# Danio rerio Protein LSM12 homolog A (lsm12a)

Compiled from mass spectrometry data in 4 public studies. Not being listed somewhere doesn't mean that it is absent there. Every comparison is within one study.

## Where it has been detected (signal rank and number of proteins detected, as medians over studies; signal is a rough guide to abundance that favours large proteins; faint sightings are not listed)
• PAC2 cells; #1600 of 6400 (1 study)
• retina; #740 of 1300 (1 study)
• larval trunk; #2200 of 5700 (1 study)
• larva; #3800 of 6000 (1 study)